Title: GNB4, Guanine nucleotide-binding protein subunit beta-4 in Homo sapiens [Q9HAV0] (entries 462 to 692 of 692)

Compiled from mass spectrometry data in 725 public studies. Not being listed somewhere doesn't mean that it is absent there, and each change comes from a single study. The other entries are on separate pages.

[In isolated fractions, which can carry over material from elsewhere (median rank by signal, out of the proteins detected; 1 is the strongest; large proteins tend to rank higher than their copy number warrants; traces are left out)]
  middle frontal gyrus, membranes  no. 26 of 1700 (1 study)
  LAPC-4 cells, extracellular vesicles  no. 75 of 5600 (1 study)
  Jurkat cells, extracellular vesicles  no. 77 of 4600 (1 study)
  retina, extracellular vesicles  no. 41 of 1300 (1 study)
  Kelly cells, plasma membrane  no. 69 of 3400 (1 study)
  IMR-5 cells, plasma membrane  no. 110 of 4500 (1 study)
  SH-SY5Y cells, plasma membrane  no. 120 of 4600 (1 study)
  SK-N-BE(2)-C cells, plasma membrane  no. 120 of 4900 (1 study)
  brain, extracellular vesicles  no. 100 of 2400 (2 studies, 28 to 170)
  neuroblastoma xenograft, plasma membrane  no. 140 of 4300 (1 study)
  NLF cells, plasma membrane  no. 150 of 4300 (1 study)
  HCT116 cells, extracellular vesicles  no. 72 of 630 (1 study)
  SK-N-AS cells, plasma membrane  no. 200 of 4400 (1 study)
  MCF10A cells, extracellular vesicles  no. 140 of 2100 (1 study)
  iPSC-derived astrocytes, extracellular vesicles  no. 200 of 3600 (1 study)
  K562 cells, lysosomes  no. 210 of 3700 (1 study)
  NB-EBC1 cells, plasma membrane  no. 250 of 5000 (1 study)
  MDA-MB-231 cells, extracellular vesicles  no. 120 of 1200 (5 studies, 78 to 450)
  OVCAR-8 cells, cell surface  no. 130 of 1300 (1 study)
  MT-2 cells, extracellular vesicles (Homo sapiens with human T-lymphotropic virus 1)  no. 91 of 570 (1 study)
  NBL-S cells, plasma membrane  no. 280 of 4800 (1 study)
  NCCIT cells, membranes  no. 260 of 3400 (1 study)
  K562 cells, lysosomal insoluble fraction  no. 270 of 3600 (1 study)
  ascites, extracellular vesicles  no. 250 of 2900 (1 study)
  NGP cells, plasma membrane  no. 370 of 5500 (1 study)
  glioma cells, extracellular vesicles  no. 160 of 980 (1 study)
  iPSC-derived astrocytes, extracellular vesicles (Homo sapiens with JC polyomavirus)  no. 330 of 3600 (1 study)
  nasal epithelial cells, mucus  no. 340 of 4000 (1 study)
  white matter, extracellular vesicles  no. 330 of 3500 (1 study)
  vascular smooth muscle cells, extracellular vesicles  no. 360 of 3900 (1 study)
  IMR-90 cells, insoluble fraction  no. 520 of 7300 (1 study)
  myoblasts, membranes  no. 370 of 3000 (1 study)
  H1299 cells, extracellular vesicles  no. 170 of 640 (1 study)
  bronchial epithelial cells, mucus  no. 430 of 4000 (1 study)
  cardiac progenitor cells, extracellular vesicles  no. 230 of 1100 (1 study)
  MCF-12F cells, mitochondria  no. 340 of 2100 (1 study)
  HIPEC cells, extracellular vesicles  no. 360 of 2200 (1 study)
  appendix, lysosome-enriched fraction  no. 350 of 2100 (1 study)
  MOLM-14 cells, extracellular vesicles  no. 410 of 2800 (1 study)
  ARPE-19 cells, extracellular vesicles  no. 330 of 1700 (1 study)
  platelets, extracellular vesicles  no. 230 of 810 (1 study)
  ARPE-19 cells, early endosomes  no. 410 of 2600 (1 study)
  HIPEC cells, extracellular vesicles (Homo sapiens with Human betaherpesvirus 5)  no. 450 of 2300 (1 study)
  MDA-MB-231 cells, membranes  no. 640 of 4300 (1 study)
  Ewing sarcoma xenograft tumors, plasma membrane (Homo sapiens with Mus musculus)  no. 420 of 1800 (1 study)
  fibroblasts, organelles (Homo sapiens with Murine respirovirus)  no. 810 of 6700 (1 study)
  HEK293T cells, extracellular vesicles  no. 640 of 4200 (1 study)
  fibroblasts, organelles  no. 830 of 6700 (1 study)
  engineered vascular tissue, soluble extract  no. 940 of 8100 (1 study)
  engineered vascular tissue, ECM-enriched extract (guanidine)  no. 940 of 7800 (1 study)
  liver, RIPA-soluble fraction  no. 520 of 2200 (1 study)
  skin, amyloid fibril extract  no. 500 of 1900 (1 study)
  angular gyrus, Sarkosyl-soluble fraction  no. 820 of 4000 (1 study)
  ARPE-19 cells, late endosomes  no. 660 of 2400 (1 study)
  MRC-5 cells, membranes  no. 720 of 2800 (1 study)
  virions (Human betaherpesvirus 5 with Homo sapiens)  no. 770 of 2800 (1 study)
  HEK293 cells, mitochondria  no. 1100 of 5600 (4 studies, 620 to 1300)
  umbilical vein endothelial cells, mitochondria  no. 820 of 2900 (1 study)
  Expi293F cells, extracellular vesicles  no. 840 of 2900 (1 study)
  cerebral cortex, microvessels  no. 1300 of 6100 (1 study)
  IMR-90 cells, soluble fraction  no. 1400 of 7100 (1 study)
  iPSC-derived cardiac fibroblast matrix, decellularized extracellular matrix  no. 1700 of 5700 (1 study)
  fibroblasts, nucleus  no. 1800 of 6600 (1 study)
  glioblastoma cells, mitochondria-associated membranes  no. 2000 of 7500 (1 study)
  fibroblasts, nucleus (Homo sapiens with Murine respirovirus)  no. 1900 of 6600 (1 study)

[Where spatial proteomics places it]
  plasma membrane  U2OS cells, MRC-5 cells, fibroblasts, HFFF2 cells, HEK293 cells, SGBS preadipocytes, THP-1 cells, iNeurons, A549 cells

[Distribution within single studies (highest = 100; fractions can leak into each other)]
  bone cancer cell lines 100, soft tissue cancer cell lines 70, central nervous system cancer cell lines 70, ovary cancer cell lines 63, down to stomach cancer cell lines 33
  HBMEC/ciB cells plasma membrane 100, hCMEC/D3 cells plasma membrane 95, HBMEC/ciB cells crude membranes 56, hCMEC/D3 cells crude membranes 47
  HCC1569 cells 100, SK-BR-3 cells 77, BT-549 cells 69, HCC1954 cells 56, down to MCF7 cells 13
  HCC1143 cells 100, T47D cells 78, CAL-51 cells 66, HCC38 cells 63, down to BT-20 cells 19
  HCC1599 cells 100, HCC2157 cells 90, BT-549 cells 46, MDA-MB-468 cells 43, down to MDA-MB-453 cells 21
  Kupffer cells 100, hepatic stellate cells 79, liver sinusoidal endothelial cells 40
  foreskin fibroblasts 100, embryoid bodies 65, induced pluripotent stem cells 44
  induced pluripotent stem cells 100, HT-29 cells 12, RKO cells 11
  HL-60 cells 100, OCI-AML5 cells 94, OCI-AML2 cells 86, OCI-AML3 cells 86, down to SD-1 cells 31
  RPMI-7951 cells 100, G-361 cells 51, SK-MEL-3 cells 29, A375 cells 29, down to SK-MEL-1 cells 6
  COG-LL-355h cells 100, COG-LL-394h cells 79, SEM cells 68, MHH-CALL-4 cells 64, down to ALL-SIL cells 17
  KYSE-270 cells 100, COR-L24 cells 53, SU.86.86 cells 44
  fractions of trophectoderm stem cells: extracellular vesicles 100
  stromal vascular fraction 100, white adipose tissue 55
  HLE cells 100, HLF cells 75, Huh7 cells 37, SNU-182 cells 31, down to Hep3B cells 12
  LPS141 cells 100, BLM cells 93, SK-MEL-147 cells 90, SK-MEL-2 cells 80, down to Jurkat cells 10
  GAMG cells 100, U2OS cells 30, HEK293 cells 17, A549 cells 10, down to LNCaP cells 1
  HLE cells 100, HLF cells 75, Huh7 cells 38, SNU-182 cells 31, down to PH5CM-LTb1 cells 9
  GIN31 cells 100, astrocytes 51, GIN8 cells 45, GIN28 cells 32
  MOLM-16 cells 100, NOMO-1 cells 93, K562 cells 16
  fractions of MDA-MB-231 cells: large extracellular vesicles 100, blebbisomes 82, motile vesicles 69, small extracellular vesicles 50

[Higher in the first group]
  6 Gy irradiation (48 h) vs untreated, in PBRM1 knockout cells — human 1BR3-hTERT immortalized fibroblasts — 1.3-fold (n=2)
  IFN-beta deltaS13 10x vs mock — human A549 lung epithelial cells carrying an ISG15-promoter Renilla reporter (AIR cells) — 1.5-fold (n=3)
  nsp15 K290A EndoU mutant vs wild-type SARS-CoV-2 (72 h) — human stem cell-derived lung alveolar type II epithelial cells — 1.7-fold (n=3)
  ARDS vs healthy control — sorted CD14++CD16- classical blood monocytes of adults — 2.4-fold (n=4)
  prototypic OROV BeAn infection vs mock — brain organoids derived from human induced pluripotent stem cells — 1.6-fold (n=3)
  ancestral SARS-CoV-2 (3 days) vs not infected — human Calu-3 lung adenocarcinoma cells — 1.4-fold (n=3)
  hESC-macrophage engraftment vs no macrophages, day 3 — engineered cardiac microtissues from human embryonic stem cell-derived cardiomyocytes and fibroblasts — 2-fold (n=7)
  100 U interferon-beta vs vehicle at time point 7 — primary human CD4 T cells — 3.1-fold (n=4)
  1000 U interferon-beta vs vehicle at time point 7 — primary human CD4 T cells — 2.8-fold (n=4)
  development group (neonates and infants) vs children and adults — brain microvessels isolated from post-mortem human cortex — 1.5-fold (n=10)
  cortical organoids (IDMA medium) vs undifferentiated iPSCs — 10-week cortical organoids differentiated from human induced pluripotent stem cells vs human induced pluripotent stem cells (UCLiOO017-A-1 line) — quantified only in IDMA organoid (n=3)
  cortical organoids (BrainPhys medium) vs undifferentiated iPSCs — 10-week cortical organoids differentiated from human induced pluripotent stem cells vs human induced pluripotent stem cells (UCLiOO017-A-1 line) — quantified only in BrainPhys organoid (n=3)
  30 days of differentiation vs undifferentiated stem cells — human neocortex-derived neuroepithelial stem cell cultures — 2-fold (n=3)
  60 days of differentiation vs undifferentiated stem cells — human neocortex-derived neuroepithelial stem cell cultures — 3.9-fold (n=3)
  90 days of differentiation vs undifferentiated stem cells — human neocortex-derived neuroepithelial stem cell cultures — 3.6-fold (n=3)
  120 days of differentiation vs undifferentiated stem cells — human neocortex-derived neuroepithelial stem cell cultures — 1.9-fold (n=2)
  embryoid bodies vs iPSCs — embryoid bodies differentiated from human hi12 iPSCs vs human hi12 induced pluripotent stem cells — 1.5-fold (n=3)
  USP18 knockout vs wild type, both treated with IFN — human HAP1 cells — 1.7-fold (n=3)
  doxycycline-induced SPG7 E409Q vs uninduced (DMSO) — human HEK cells with inducible His-tagged SPG7 — 7.5-fold (n=5)
  abasic-modified miR-34a vs negative control siRNA — human HEK293T cells — 1.6-fold (n=5)
  MG132 vs DMSO in complete medium — human HEK293T cells — 2.3-fold (n=4)
  MG132 vs DMSO in cysteine-free medium — human HEK293T cells — 2.7-fold (n=4)
  14 days on 2D polystyrene vs day 0 — CD34-positive hematopoietic stem cells from mobilized peripheral blood of healthy donors, expanded in vitro — 1.8-fold (n=4)
  14 days on 3D PDMS scaffolds vs day 0 — CD34-positive hematopoietic stem cells from mobilized peripheral blood of healthy donors, expanded in vitro — 1.8-fold (n=4)
  day 12 of hepatogenic differentiation vs day 0 undifferentiated — human induced pluripotent stem cells undergoing hepatogenic differentiation — 2.1-fold (n=4)
  day 12 of HC3X differentiation vs day 0 undifferentiated — human induced pluripotent stem cells undergoing hepatogenic differentiation — 2.8-fold (n=4)
  day 20 of HC3X differentiation vs day 0 undifferentiated — human induced pluripotent stem cells undergoing hepatogenic differentiation — 2.3-fold (n=4)
  Torin2 (24 h) vs DMSO — human HMC3 microglial cells — 1.5-fold (n=3)
  serum starvation (0.01% FBS, 1 day) vs complete medium — proliferative early-passage human IMR90 lung fibroblasts — 1.7-fold (n=3)
  induced hepatocytes vs iPSCs, both control — induced hepatocytes differentiated from human iPSCs in culture vs human induced pluripotent stem cells — 2.1-fold (n=5)
  Ngn2-induced neurons (18 days) vs hiPSCs — human hiPSC-derived Ngn2-induced neurons vs human hiPSCs — 3.2-fold (n=2)
  day 1 vs day 0 of neuronal differentiation — H9 human embryonic stem cells differentiating into induced neurons by NGN2 induction — 1.4-fold (n=2)
  day 2 vs day 0 of neuronal differentiation — H9 human embryonic stem cells differentiating into induced neurons by NGN2 induction — 1.5-fold (n=2)
  day 4 vs day 0 of neuronal differentiation — H9 human embryonic stem cells differentiating into induced neurons by NGN2 induction — 2-fold (n=2)
  day 6 vs day 0 of neuronal differentiation — H9 human embryonic stem cells differentiating into induced neurons by NGN2 induction — 2.1-fold (n=2); this study has 7 more such comparisons
  day 60 vs day 5 of maturation, cTnC D65A mutant — human iPSC-derived cardiomyocytes — 3-fold (n=3)
  day 3 of neuronal differentiation vs undifferentiated iPSCs — human KOLF2.1J iPSCs differentiated into neurons in culture — 2-fold (n=5)
  day 7 of neuronal differentiation vs undifferentiated iPSCs — human KOLF2.1J iPSCs differentiated into neurons in culture — 2.2-fold (n=5)
  day 14 of neuronal differentiation vs undifferentiated iPSCs — human KOLF2.1J iPSCs differentiated into neurons in culture — 1.8-fold (n=5)
  day 9 of differentiation vs day 0 iPSCs — human Ff-I01 iPSCs differentiated into hepatocyte-like cells in 2D culture — 1.4-fold (n=3)
  pitavastatin (24 h) vs DMSO, in BRAF-inhibitor resistant cells — human K029A melanoma cells — 1.3-fold (n=3)
  MYLIP knockdown vs non-targeting control — lysosomes isolated by Lyso-IP from human K562 CRISPRi cells (total lysosomal extract) — 1.6-fold (n=3)
  PUM2 siRNA vs non-targeting siRNA — human KGN granulosa tumor cells — 1.7-fold (n=3)
  day 34 vs day 22 of differentiation — kidney organoids differentiated from human induced pluripotent stem cells — 2.4-fold (n=3)
  differentiation day 4 (96 h) vs proliferating myoblasts (day -1) — immortalized human KM155C25 skeletal muscle satellite cells — 1.3-fold (n=3)
  severe alcohol-related hepatitis vs healthy liver — RIPA-soluble protein fraction of human liver tissue — 1.9-fold (n=11)
  alcohol-related cirrhosis vs healthy liver — RIPA-soluble protein fraction of human liver tissue — 1.6-fold (n=11)
  severe alcohol-related hepatitis vs healthy liver — RIPA-insoluble protein fraction of human liver tissue — 1.9-fold (n=11)
  severe alcohol-related hepatitis vs alcohol-related cirrhosis — RIPA-insoluble protein fraction of human liver tissue — 1.8-fold (n=11)
  TGF-β1 (10 days) vs untreated — human MCF10A cells — 1.5-fold (n=2)
  palbociclib (7 days) vs DMSO, in serum-containing medium — human MDA-MB-231 breast cancer cells — 1.3-fold (n=2)
  pomalidomide (24 h) vs DMSO — human MM.1S multiple myeloma cells — 1.3-fold (n=2)
  HPV8 E7 expression vs empty vector — human N/TERT keratinocytes grown on fibronectin-coated dishes for 96 h — 1.8-fold (n=6)
  day 8 vs day 0 of neuronal induction, 2D culture — human ReNcell neural stem cells differentiated into neurons — 1.6-fold (n=2)
  day 18 vs day 0 of neuronal induction, 2D culture — human ReNcell neural stem cells differentiated into neurons — 1.5-fold (n=2)
  heterozygous USP7 knockout vs wild type, differentiated — human SH-SY5Y neuroblastoma cells — 1.5-fold (n=3)
  retinoic acid in 10% FBS for 6 days vs undifferentiated — human SH-SY5Y neuroblastoma cells — 1.6-fold (n=3)
  3D culture vs 2D culture — human SK-HEP-1 hepatocellular carcinoma cells — 1.7-fold (n=4)
  2 days after wounding vs 1 day after wounding — full-thickness skin biopsies from leg wounds of healthy older adults — 1.6-fold (n=14)
  7 days after wounding vs 1 day after wounding — full-thickness skin biopsies from leg wounds of healthy older adults — 1.3-fold (n=14)
  4 days vs 0 min of differentiation — human pluripotent stem cells differentiating into cerebral organoids — 2-fold (n=4)
  8 days vs 0 min of differentiation — human pluripotent stem cells differentiating into cerebral organoids — 2.1-fold (n=4)
  day 90 vs day 60 — intact dorsal forebrain-enriched telencephalic organoids grown from human H9 embryonic stem cells — 1.5-fold (n=3)
  Sertoli cell only syndrome vs obstructive azoospermia with normal spermatogenesis — formalin-fixed paraffin-embedded testis biopsies from men with azoospermia — 1.9-fold (n=9)
  TNF plus cycloheximide (4 h) vs before treatment — culture supernatant of human THP-1 cells — quantified only in 4 h (n=4)
  TNF plus cycloheximide (24 h) vs before treatment — culture supernatant of human THP-1 cells — quantified only in 24 h (n=4)
  MVA infection (4 h) vs mock-infected (4 h) — PMA-differentiated human THP-1 macrophages — 1.4-fold (n=2)
  MVA infection (12 h) vs mock-infected (12 h) — PMA-differentiated human THP-1 macrophages — 1.9-fold (n=2)
  MVA infection with cytosine arabinoside (12 h) vs mock-infected (12 h) — PMA-differentiated human THP-1 macrophages — 1.9-fold (n=2)
  heat-inactivated MVA (12 h) vs mock-infected (12 h) — PMA-differentiated human THP-1 macrophages — 1.5-fold (n=2)
  tRNALeu(TAA) transfection vs no tRNA, both with 100 nM camptothecin — human TOV-112D ovarian cancer cells treated with transfection reagent — 1.5-fold (n=3)
  DON plus prostratin vs untreated — human U937 promonocytic cells — 1.5-fold (n=3)
  RAD23B siRNA vs non-targeting control siRNA, in etoposide-induced senescent cells — human WI-38 fibroblasts made senescent by etoposide treatment — 1.9-fold (n=4)
  RAD23B siRNA vs non-targeting control siRNA, in replicatively senescent cells — human WI-38 fibroblasts replicatively senescent at population doubling level 68 — 1.4-fold (n=4)

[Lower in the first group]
  ITM2B knockdown vs control — migrasomes purified from human 786-O renal carcinoma cells — 2-fold (n=3)
  SARS-CoV-2 infection vs mock — primary human brain astrocytes cultured from healthy cortical tissue — 1.5-fold (n=3)
  HIV-1 and SARS-CoV-2 co-infection vs mock — primary human brain astrocytes cultured from healthy cortical tissue — 1.4-fold (n=3)
  EBV infection (2 days) vs uninfected — primary B cells isolated from human peripheral blood and cultured — 1.5-fold (n=3)
  EBV infection (4 days) vs uninfected — primary B cells isolated from human peripheral blood and cultured — 1.9-fold (n=3)
  EBV infection (7 days) vs uninfected — primary B cells isolated from human peripheral blood and cultured — 2-fold (n=3)
  EBV infection (14 days) vs uninfected — primary B cells isolated from human peripheral blood and cultured — 1.9-fold (n=3)
  EBV infection (28 days) vs uninfected — primary B cells isolated from human peripheral blood and cultured — 1.6-fold (n=3)
  LIN28B siRNA vs non-targeting control siRNA — human Daoy medulloblastoma cells — 1.7-fold (n=3)
  SBDS siRNA vs AllStars control siRNA, 2 days — human foreskin fibroblast line hFF — 1.4-fold (n=3)
  E326K GCase overexpression vs empty vector — human Flp-In T-REx HEK293 cells inducibly expressing V5-FLAG-tagged GCase or empty vector — 1.6-fold (n=2)
  HCMV infection (72 h) vs mock, in wild-type cells — human HFF-1 foreskin fibroblasts — 2.5-fold (n=4)
  Inflachromene (5 days) vs untreated — proliferative early-passage human IMR90 lung fibroblasts — 2.1-fold (n=3)
  iPSC 201B7 vs parental dermal fibroblasts — human induced pluripotent stem cells 201B7 vs human dermal fibroblasts HDF1388 in culture — 2.9-fold (n=3)
  aneurysm tissue without thrombus vs control aorta — infrarenal abdominal aorta tissue from human adults — 2.7-fold (n=5)
  day 21 of differentiation vs day 0 iPSCs — human Ff-I01 iPSCs differentiated into hepatocyte-like cells in 2D culture — 1.8-fold (n=3)
  chronic BRAF-inhibitor resistant vs parental, both DMSO-treated — human K029A melanoma cells — 1.3-fold (n=3)
  hepatocellular carcinoma tumor vs adjacent non-tumor tissue — liver tissue from patients with hepatocellular carcinoma — 2-fold (n=124)
  LNCaP prostate cancer cells vs benign RWPE-1 cells, both in MEM — human LNCaP prostate cancer cells vs human RWPE-1 benign prostate epithelial cells — 2.8-fold (n=3)
  compound T (48 h) vs DMSO — human LNCaP cells — 1.5-fold (n=3)
  lung adenocarcinoma vs squamous cell carcinoma — formalin-fixed paraffin-embedded non-small cell lung cancer tissue — 1.5-fold (n=14)
  long-term estrogen-deprived (LTED) vs parental, both serum-starved and unstimulated — human MCF7 breast cancer cells — quantified only in parental 0 min (n=3)
  tamoxifen-resistant (TAMR) vs parental, both serum-starved and unstimulated — human MCF7 breast cancer cells — quantified only in parental 0 min (n=3)
  long-term estrogen-deprived (LTED) cells in their own estrogen-free medium vs parental cells in normal medium — human MCF7 breast cancer cells — quantified only in parental (n=3)
  tamoxifen-resistant (TAMR) cells with 4-hydroxytamoxifen vs parental cells in normal medium — human MCF7 breast cancer cells — quantified only in parental (n=3)
  long-term estrogen deprivation vs parental regular medium — human MCF7 breast cancer cells — 8.6-fold (n=3)
  palbociclib (7 days) vs DMSO — serum-free culture medium of human MDA-MB-231 breast cancer cells — 1.3-fold (n=3)
  radioresistant vs parental (radiosensitive) — human MDA-MB-231 triple-negative breast cancer cells — 1.7-fold (n=3)
  IGF1 supplementation vs none, day 5 of differentiation — primary human myotubes differentiated in culture from skeletal muscle myoblasts in serum-free medium — 1.9-fold (n=4)
  day 59 duct-like organoids vs day 13 pancreatic progenitors — pancreatic cells differentiated in vitro from human embryonic stem cell line HUES8 — 3.9-fold (n=3)
  STAU1 knockdown vs control — human RD embryonal rhabdomyosarcoma cells — 3-fold (n=3)
  48 h after enzymatic dissociation vs undissociated monolayer — human induced pluripotent stem cell-derived retinal pigment epithelium monolayers — 1.4-fold (n=3)
  enlarged cells vs contact-inhibited cells, both in palbociclib for 6 days — human RPE1 cells arrested in G1 with palbociclib — 1.4-fold (n=3)
  rosiglitazone vs DMSO (8 days) — in vitro differentiated human SGBS adipocytes — 1.6-fold (n=3)
  differentiation for 10 days vs undifferentiated, wild type — human SH-SY5Y neuroblastoma cells — 2-fold (n=3)
  10-fold excess cysteine vs complete medium (24 h) — human SKBR3 cells — 1.7-fold (n=3)
  EZH2 inhibitor vs DMSO — human SU-DHL-6 diffuse large B cell lymphoma cells — 4.6-fold (n=4)
  temozolomide for 6 days vs untreated — human U251 glioblastoma cells under continuous temozolomide treatment — 2-fold (n=5)
  reconditioning with whole blood vs decellularized — tissue-engineered human veins — 1.5-fold (n=15)

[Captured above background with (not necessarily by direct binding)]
  extracellular vesicles vs conditioned medium — extracellular vesicles from primary human adipose-derived stem/stromal cells cultured in serum-free medium vs conditioned medium of primary human adipose-derived stem/stromal cells cultured in serum-free medium — quantified only in ASC vesicles (n=3)
  nanoparticle set A enrichment vs no nanoparticles — human cerebrospinal fluid peptides in the flow-through of mixed-mode anion exchange glycopeptide enrichment — 7.5-fold (n=2)
  nanoparticle set B enrichment vs no nanoparticles — human cerebrospinal fluid peptides in the flow-through of mixed-mode anion exchange glycopeptide enrichment — 4.2-fold (n=2)
  wild-type Sec61b pull-down vs control pull-down — Sec61b pull-downs from human HEK293 cells — quantified only in Sec61b WT (n=2)
  MAGOH-Δ37 pull-down vs anti-FLAG control — anti-FLAG pull-downs from human HEK-293 cells — 2.1-fold (n=3)
  FLAG-TMEM106B C61S/C64S pull-down vs negative control — anti-FLAG pull-downs from human HEK293T cells transiently transfected with 3xFLAG-TMEM106B — 2-fold (n=3)
  PRICKLE3 miniTurboID vs miniTurboID alone — streptavidin pull-downs of biotinylated proteins from human HEK293 T-REx cells expressing miniTurboID-V5 — 4.5-fold (n=5)
  anti-AAK1 IP from wild-type vs AAK1 knockout cells — anti-AAK1 immunoprecipitates from human hTERT RPE1 cells — 4.2-fold (n=4)

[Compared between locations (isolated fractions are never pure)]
  density fraction 4 (endo-lysosomal-enriched EVs) vs fraction 1 (plasma membrane-enriched EVs) — extracellular vesicles isolated by density gradient from postmortem brain tissue of individuals with Alzheimer's disease — 1.8-fold lower (n=8)
  density fraction 8 vs fraction 1 — extracellular vesicles isolated by density gradient from postmortem brain tissue of individuals with Alzheimer's disease — 4.4-fold lower (n=5)
  cancer-associated fibroblasts vs cancer cell lines — Homo sapiens — 16-fold higher (n=3)
  P1 subpopulation vs unfractionated bulk sEVs — Homo sapiens cardiac progenitor cells extracellular vesicles — 2.6-fold higher (n=4)
  P1 vs P2 subpopulation — small extracellular vesicles from human cardiac progenitor cell cultures, SEC-separated — 2.6-fold higher (n=4)
  isolated cerebral vessels vs bulk cortical tissue — cortical brain tissue of healthy adult humans — 2-fold lower (n=4)
  fibroblasts vs iPSCs — Homo sapiens — 2.2-fold higher (n=3)
  foreskin fibroblasts vs H9 embryonic stem cells — Homo sapiens — 1.4-fold higher (n=3)
  nuclear vs cytoplasmic fraction, mock-infected — Homo sapiens foreskin fibroblasts — 19-fold higher (n=3)
  plasma membrane vs crude membrane in HBMEC/ciB cells — Homo sapiens HBMEC/ciB cells — 1.7-fold higher (n=3)
  plasma membrane vs crude membrane in hCMEC/D3 cells — Homo sapiens hCMEC/D3 cells — 1.8-fold higher (n=3)
  nuclear fraction vs cytoplasmic fraction — Homo sapiens HEK293F cells — 2.2-fold higher (n=4)
  HLE cells vs PH5CH hepatocytes — Homo sapiens — 5.4-fold higher (n=3)
  HT-29 cells vs iPSCs — Homo sapiens — 7.8-fold lower (n=3)
  HUVECs vs iPSCs — Homo sapiens — 2.1-fold higher (n=3)
  100,000 g pellet vs 10,000 g pellet — extracellular vesicles from conditioned medium of human Jurkat cells — 2.1-fold higher (n=3)
  CD44-negative GLAST-negative oligodendrocyte-like cells vs CD44-positive GLAST-positive astrocyte-like cells — sorted cells of the IDH1-mutant astrocytoma-derived line LGG275 after growth factor withdrawal — 1.9-fold lower (n=3)
  islets vs exocrine tissue, non-pregnant — Homo sapiens — 1.6-fold higher (n=6)
  RKO cells vs iPSCs — Homo sapiens — 8.9-fold lower (n=3)
  skull vs pelvis — Homo sapiens — 1.7-fold lower (n=15)
  fibroblast-like synoviocytes vs mesenchymal stromal cells — Homo sapiens — 1.6-fold higher (n=5)
  extracellular vesicles vs whole cell lysate — Homo sapiens trophectoderm stem cells — quantified only in EVs (n=6)
  whole adipose tissue vs stromal vascular fraction — Homo sapiens — 1.7-fold lower (n=7)